## Pseudomonas aeruginosa gcvP2, Glycine dehydrogenase (decarboxylating) 2 [Q9HTX7]

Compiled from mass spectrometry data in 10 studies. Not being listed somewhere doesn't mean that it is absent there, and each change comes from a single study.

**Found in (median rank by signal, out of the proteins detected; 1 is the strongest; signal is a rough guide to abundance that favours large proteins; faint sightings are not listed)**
- pellicle biofilm  #150 of 1800 (1 study)
- cultured cells  #1700 of 3000 (10 studies, middle half 1200 to 1900)
- cultured cells (Pseudomonas aeruginosa with Pseudomonas phage phiKZ)  #2000 of 3300 (1 study)

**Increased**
- Pseudomonas aeruginosa UCBPP-PA14 cells in MOPS minimal medium | nutrient-replete growth vs 48 h nitrogen starvation | 3.6× (n=4)

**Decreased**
- Pseudomonas aeruginosa clinical isolate LESB58 grown in cation-adjusted Mueller-Hinton broth | aztreonam (4 h) vs untreated 4 h control | 2.5× (n=4)
- Pseudomonas aeruginosa clinical isolate LESB58 grown in cation-adjusted Mueller-Hinton broth | piperacillin (4 h) vs untreated 4 h control | 1.7× (n=4)
- Pseudomonas aeruginosa cultured in LB medium to early stationary phase | oxaborole-resistant mutant 10 vs wild type | 2.6× (n=4)
- Pseudomonas aeruginosa cultured in LB medium to early stationary phase | oxaborole-resistant mutant 11 vs wild type | 2.3× (n=4)